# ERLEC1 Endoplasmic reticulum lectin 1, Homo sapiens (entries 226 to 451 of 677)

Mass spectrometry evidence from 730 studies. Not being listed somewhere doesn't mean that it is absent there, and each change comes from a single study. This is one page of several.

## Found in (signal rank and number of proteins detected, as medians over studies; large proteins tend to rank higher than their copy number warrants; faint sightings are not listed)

  metastatic pancreatic ductal adenocarcinoma tumor | no. 2900 of 7000 (1 study)
  451Lu cells | no. 2200 of 4000 (1 study)
  MM.1S cells | no. 2600 of 5600 (8 studies, middle half 1800 to 3300)
  SH-SY5Y cells | no. 3200 of 8400 (9 studies, middle half 3100 to 3400)
  Flp-In T-REx 293 cells | no. 3200 of 8300 (1 study)
  high-grade glioma | no. 2400 of 4600 (1 study)
  HEK293 cells | no. 3000 of 7500 (19 studies, middle half 2500 to 4300)
  A375R cells | no. 2600 of 5600 (1 study)
  293T cells | no. 3100 of 7600 (1 study)
  MDA-MB-231 cells | no. 2800 of 6200 (17 studies, middle half 2500 to 3000)
  frontal cortex | no. 2100 of 3500 (2 studies, 2000 to 2200)
  macrophages | no. 2100 of 3600 (2 studies, 1900 to 2400)
  HT-1080 cells | no. 2500 of 5000 (5 studies, 1100 to 2600)
  LS180 cells | no. 3700 of 11000 (1 study)
  SK-N-SH cells | no. 2000 of 3300 (1 study)
  HPAF-II cells | no. 2500 of 4900 (1 study)
  synovial fibroblasts | no. 2800 of 6000 (1 study)
  GAMG cells | no. 3000 of 7000 (2 studies, 2600 to 3400)
  TEX cells | no. 2900 of 6800 (1 study)
  293T cells (Homo sapiens with Severe acute respiratory syndrome coronavirus 2) | no. 3100 of 7600 (1 study)
  Caco-2 cells (Homo sapiens with Severe acute respiratory syndrome coronavirus 2) | no. 2800 of 6100 (2 studies, 2700 to 2900)
  pelvis bone marrow | no. 2700 of 5500 (1 study)
  HPNE cells | no. 2500 of 4900 (1 study)
  MFM223 and MDA-MB-231 cells | no. 3000 of 6900 (1 study)
  brown adipocytes | no. 2000 of 3100 (1 study)
  CA1 region of hippocampus | no. 2600 of 5300 (1 study)
  glioblastoma primary cells | no. 2000 of 3200 (1 study)
  bronchial epithelial cells | no. 2500 of 4600 (2 studies, 1700 to 3200)
  liver metastasis | no. 3100 of 7000 (1 study)
  hippocampus | no. 2500 of 4700 (2 studies, 2300 to 2700)
  vertebra | no. 2800 of 5700 (1 study)
  UPMM2 cells | no. 2000 of 3000 (1 study)
  HEK293T cells (Homo sapiens with Severe acute respiratory syndrome coronavirus 2) | no. 2700 of 5200 (1 study)
  osteosarcoma cells | no. 3100 of 7100 (1 study)
  LM2 cells | no. 3200 of 7400 (1 study)
  mature monocyte-derived dendritic cells (Homo sapiens with human herpesvirus 2) | no. 2300 of 3800 (1 study)
  myoblasts (Homo sapiens with Zika virus) | no. 2100 of 3300 (1 study)
  heart left ventricle | no. 3000 of 6800 (2 studies, 2900 to 3100)
  pancreatic stroma | no. 2700 of 5300 (1 study)
  microglia | no. 3100 of 7200 (1 study)
  brain microvascular endothelial cells | no. 2800 of 5900 (2 studies, 2700 to 3000)
  dermal microvascular endothelial cells | no. 3000 of 6700 (2 studies, 2200 to 3800)
  NALM-6 cells | no. 3300 of 8100 (1 study)
  urothelial tumoroids | no. 2300 of 3800 (1 study)
  HLE-B3 cells | no. 2500 of 4600 (1 study)
  SW480 cells | no. 3300 of 7900 (5 studies, 2500 to 4500)
  MCF-7 cells | no. 3200 of 7300 (14 studies, middle half 2500 to 3600)
  patient-derived tumoroids | no. 3000 of 6600 (1 study)
  SUM159PT cells | no. 2900 of 6000 (4 studies, 2200 to 3900)
  bladder cancer cell lines | no. 2600 of 4900 (1 study)
  HMy2.C1R cells | no. 3300 of 7700 (1 study)
  NB1 cells | no. 3400 of 8300 (2 studies, 2800 to 4100)
  Panc 10.05 cells | no. 2800 of 5500 (1 study)
  liver endothelial cells | no. 3400 of 8400 (1 study)
  kidney | no. 3000 of 6400 (1 study)
  myoblasts | no. 2200 of 3400 (1 study)
  NCI-H2030 cells | no. 2800 of 5600 (2 studies, 2400 to 3300)
  A549-ACE2 cells (Homo sapiens with Severe acute respiratory syndrome coronavirus 2) | no. 2900 of 6000 (2 studies, 2400 to 3500)
  iPSC-derived neurons | no. 3300 of 7500 (4 studies, 2500 to 4900)
  diffuse intrinsic pontine glioma cells | no. 2200 of 3300 (1 study)
  adrenal gland | no. 3100 of 6900 (2 studies, 2900 to 3400)
  IMR-90 cells | no. 3300 of 7500 (1 study)
  MelJuSo cells | no. 3100 of 6700 (1 study)
  colorectal tumor | no. 3400 of 8000 (2 studies, 2700 to 4100)
  KM12L4a cells | no. 2900 of 5600 (1 study)
  A375 cells | no. 3000 of 6200 (9 studies, middle half 2900 to 3200)
  peripheral blood leukemia cells | no. 2900 of 5600 (3 studies, 2700 to 3100)
  Hep3B2.1-7 cells | no. 3100 of 6600 (1 study)
  kidney organoids | no. 2500 of 4200 (1 study)
  keratinocytes | no. 2600 of 4500 (2 studies, 2100 to 3000)
  endometrium | no. 2400 of 4000 (1 study)
  lung | no. 2800 of 5300 (6 studies, 940 to 3000)
  PNT1A cells | no. 2800 of 5300 (1 study)
  MCF7 and T47D cells | no. 3300 of 7400 (1 study)
  CD4+ CAR-T cells | no. 2700 of 5100 (1 study)
  perirhinal cortex | no. 2700 of 4900 (1 study)
  neural stem cells | no. 3500 of 8400 (2 studies, 2700 to 4400)
  bronchial epithelial cells (Homo sapiens with Severe acute respiratory syndrome coronavirus 2) | no. 2800 of 5400 (1 study)
  leukemic stem/progenitor cells | no. 3400 of 7800 (1 study)
  SeAx cells | no. 2300 of 3500 (1 study)
  A549-ACE2 cells | no. 3000 of 6000 (2 studies, 2300 to 3700)
  MDA-MB-231-LM2 cells | no. 2900 of 5600 (1 study)
  HaCaT cells (Homo sapiens with Human alphaherpesvirus 1) | no. 2900 of 5800 (1 study)
  skin | no. 2300 of 3400 (1 study)
  skin organoid epidermis | no. 3300 of 7100 (1 study)
  U937 cells | no. 3200 of 6800 (2 studies, 2900 to 3500)
  iPSC-derived myoblasts | no. 2900 of 5700 (1 study)
  white matter | no. 3200 of 6900 (1 study)
  HUVEC | no. 3100 of 6500 (5 studies, 2500 to 3900)
  monocyte-derived mature dendritic cells (Homo sapiens with Human alphaherpesvirus 2) | no. 2400 of 3900 (1 study)
  lymphoma cell lines | no. 3700 of 9100 (1 study)
  22Rv1 cells | no. 2800 of 5200 (3 studies, 1900 to 3300)
  pheochromocytoma cells | no. 2400 of 3600 (1 study)
  C-28/I2 cells | no. 2400 of 3800 (1 study)
  endothelial colony forming cells | no. 3600 of 8300 (1 study)
  BxPC-3 cells | no. 2300 of 3300 (1 study)
  colon mucosa | no. 2800 of 4900 (1 study)
  peripheral blood AML blasts | no. 2900 of 5500 (1 study)
  iPSC-derived macrophages | no. 3400 of 7200 (2 studies, 3100 to 3700)
  RKO cells | no. 3300 of 7100 (4 studies, 2200 to 4600)
  EA.hy926 cells | no. 3500 of 7900 (2 studies, 2800 to 4200)
  thoracic aorta | no. 3300 of 6800 (1 study)
  MOLM-13 cells | no. 3500 of 7600 (2 studies, 3000 to 3900)
  THP-1 macrophages | no. 3000 of 5500 (6 studies, 2900 to 3800)
  BT-474 cells | no. 3500 of 7700 (2 studies, 2300 to 4700)
  DAOY cells | no. 3100 of 5900 (2 studies, 2900 to 3200)
  intestinal organoid monolayers (Homo sapiens with microbial community) | no. 3200 of 6300 (1 study)
  right atrium | no. 2900 of 5200 (2 studies)
  RC-K8 cells | no. 3500 of 7800 (1 study)
  thyroid gland | no. 2500 of 4000 (1 study)
  paraganglioma | no. 2400 of 3500 (1 study)
  GSC456 glioblastoma stem cells | no. 3400 of 7000 (1 study)
  prostate cancer cells | no. 3700 of 8400 (2 studies, 2400 to 5000)
  left atrium | no. 2900 of 5300 (1 study)
  kidney tubulointerstitium | no. 3300 of 6800 (1 study)
  iPSC-derived cardiomyocytes | no. 3200 of 6400 (4 studies, 3100 to 3800)
  ERα-CALUX cells | no. 2800 of 4700 (1 study)
  Purkinje cells | no. 2400 of 3400 (1 study)
  U251 cells | no. 3000 of 5400 (3 studies, 1800 to 5300)
  cancer cell lines | no. 3400 of 6900 (2 studies, 2600 to 4200)
  MD55A3 cells | no. 3600 of 7700 (1 study)
  temporal cortex | no. 2800 of 4800 (2 studies, 2700 to 3000)
  Ishikawa cells | no. 3400 of 6800 (1 study)
  melanoma | no. 3500 of 7300 (3 studies, 2800 to 4000)
  soleus muscle | no. 3100 of 5800 (1 study)
  ovarian carcinoma | no. 2700 of 4400 (1 study)
  monocyte-derived mature dendritic cells | no. 2500 of 3900 (1 study)
  cardiac organoids | no. 2900 of 5000 (2 studies, 1700 to 4100)
  fibroblasts (Homo sapiens with human cytomegalovirus) | no. 3300 of 6600 (1 study)
  PSN1 cells | no. 3900 of 8900 (1 study)
  mobilized peripheral blood CD34+ cells | no. 3700 of 8300 (1 study)
  bronchial epithelial cells (Homo sapiens with Severe acute respiratory syndrome-related coronavirus) | no. 3000 of 5400 (1 study)
  NCI-H292 cells | no. 3200 of 6000 (1 study)
  T47D cells | no. 3100 of 5600 (5 studies, 2100 to 3800)
  cardiac endothelial cells | no. 3800 of 8400 (1 study)
  Ramos cells | no. 3400 of 6700 (2 studies, 2500 to 4200)
  SaOS-2 cells | no. 3400 of 7000 (1 study)
  skin fibroblasts | no. 2800 of 4400 (5 studies, 1600 to 3100)
  myotubes | no. 2900 of 4800 (1 study)
  LP-1 cells | no. 3800 of 8100 (1 study)
  dental pulp stem cells | no. 2700 of 4400 (1 study)
  induced neurons | no. 3600 of 7600 (3 studies, 2900 to 3700)
  hepatocytes | no. 3000 of 5200 (2 studies, 2900 to 3100)
  SCaBER cells | no. 3100 of 5400 (1 study)
  enteroids | no. 3300 of 6300 (1 study)
  liver sinusoidal endothelial cells | no. 3500 of 6800 (1 study)
  head and neck squamous cell carcinoma tumor | no. 4000 of 9200 (1 study)
  liver | no. 3000 of 4900 (12 studies, middle half 2800 to 3200)
  TIG-3 cells | no. 3500 of 6700 (1 study)
  HSMM-C3 cells | no. 2700 of 4100 (1 study)
  1321N1 cells | no. 4400 of 11000 (1 study)
  DLD-1 cells | no. 4000 of 8900 (3 studies, 3800 to 5100)
  hTERT RPE-1 cells | no. 3800 of 7800 (2 studies, 2900 to 4600)
  NB4 cells | no. 3000 of 4900 (2 studies, 2500 to 3500)
  AC16 cells | no. 3500 of 6500 (2 studies, 3100 to 3800)
  OVCAR-8 cells | no. 3500 of 6600 (1 study)
  skull bone marrow | no. 2800 of 4300 (1 study)
  endothelial cells | no. 2800 of 4300 (1 study)
  LM3 cells | no. 3100 of 5300 (1 study)
  A2780 cells | no. 3800 of 7600 (2 studies, 3500 to 4000)
  Ewing sarcoma cells | no. 3700 of 7300 (1 study)
  tumor pericytes | no. 3300 of 5600 (1 study)
  HL-60 cells | no. 3300 of 5800 (2 studies, 2600 to 4000)
  RH36 cells | no. 2800 of 4300 (1 study)
  trophoblast stem cells | no. 2900 of 4400 (1 study)
  AML cells | no. 3500 of 6300 (2 studies, 3400 to 3600)
  iPSC-derived cardiac cells | no. 3600 of 6800 (1 study)
  Jurkat cells | no. 3800 of 7500 (8 studies, middle half 3300 to 4600)
  SNU-423 cells | no. 3600 of 6600 (1 study)
  HT-29 cells | no. 3800 of 7500 (5 studies, 1400 to 4200)
  embryonic stem cells | no. 4000 of 8100 (4 studies, 3700 to 4300)
  MDA-MB-468 cells | no. 3600 of 6700 (3 studies, 3100 to 4200)
  LNCaP cells | no. 3500 of 6300 (3 studies, 2500 to 3800)
  HCT116 cells | no. 3800 of 7400 (11 studies, middle half 3500 to 4400)
  iPSC-derived cortical neurons | no. 3300 of 5500 (2 studies, 2500 to 4100)
  LNCaP AI cells | no. 3600 of 6700 (1 study)
  CD34+ hematopoietic stem/progenitor cells | no. 3700 of 7000 (1 study)
  aortic endothelial cells | no. 4100 of 8600 (1 study)
  lung endothelial cells | no. 4100 of 8500 (1 study)
  primary hepatocytes | no. 3300 of 5400 (2 studies, 3200 to 3400)
  myocardium | no. 3500 of 6000 (1 study)
  SW1990 cells | no. 3800 of 7000 (1 study)
  interventricular septum | no. 3300 of 5400 (1 study)
  K562 cells | no. 3800 of 7300 (11 studies, middle half 2800 to 4400)
  OCI-Ly1 cells | no. 4000 of 7900 (1 study)
  KM12 cells | no. 3300 of 5500 (2 studies, 2800 to 3900)
  Kasumi-1 cells | no. 3500 of 5900 (1 study)
  MEL202 R625G-DEG cells | no. 4000 of 7900 (1 study)
  peripheral blood mononuclear cells | no. 3600 of 6300 (3 studies, 3200 to 3800)
  AML blasts | no. 3400 of 5800 (2 studies, 3200 to 3700)
  DU145 cells | no. 3500 of 6000 (1 study)
  SK-MEL-147 cells | no. 4100 of 8000 (1 study)
  OPM-2 cells | no. 4100 of 8100 (1 study)
  NCI-H1975 cells | no. 4100 of 7900 (1 study)
  iPSC-derived midbrain progenitor cells | no. 3700 of 6700 (1 study)
  anterior lens capsule | no. 3400 of 5500 (1 study)
  neural progenitor cells | no. 3900 of 7300 (3 studies, 2800 to 4900)
  HPAC cells | no. 3600 of 6100 (1 study)
  hippocampal graft (Homo sapiens with Mus musculus) | no. 4000 of 7600 (1 study)
  THP-1 cells | no. 3600 of 6100 (7 studies, 2200 to 4100)
  RCC4 cells | no. 3700 of 6300 (1 study)
  BT-549 cells | no. 4000 of 7200 (2 studies, 3900 to 4100)
  Mast97 cells | no. 4400 of 8700 (1 study)
  mesangial cells | no. 3900 of 6800 (1 study)
  kidney endothelial cells | no. 4300 of 8500 (1 study)
  Mono-Mac-6 cells | no. 3600 of 6000 (1 study)
  glioblastoma cells | no. 4000 of 7200 (3 studies, 1700 to 4200)
  ML-2 cells | no. 3600 of 5800 (1 study)
  umbilical vein endothelial cells | no. 3600 of 5900 (3 studies, 3500 to 3900)
  A549-ACE2 cells (Homo sapiens with Severe acute respiratory syndrome-related coronavirus) | no. 3500 of 5700 (1 study)
  T-REx-293 cells | no. 4000 of 7100 (2 studies, 2700 to 5300)
  HEK293T cells | no. 4000 of 7200 (17 studies, middle half 3100 to 4500)
  N/TERT keratinocytes | no. 3200 of 4700 (1 study)
  neutrophils | no. 3300 of 5000 (1 study)
  luminal progenitor cells | no. 3600 of 5800 (1 study)
  brain | no. 3400 of 5100 (3 studies, 1800 to 4400)
  brain endothelial cells | no. 4400 of 8500 (1 study)
  A673 cells | no. 3800 of 6300 (1 study)
  MV4-11 cells | no. 4000 of 7000 (4 studies, 3000 to 4300)
  EOL-1 cells | no. 3700 of 5900 (1 study)
  SK-MEL-2 cells | no. 3900 of 6600 (1 study)
  SET-2 cells | no. 3700 of 5900 (1 study)
  iPSC-derived microglia | no. 4000 of 6700 (2 studies, 3300 to 4600)
  SKOV3-IP1 cells | no. 3900 of 6300 (1 study)
  hESC-derived organoids | no. 4100 of 7200 (1 study)
  intestinal epithelial cell monolayers | no. 3600 of 5500 (1 study)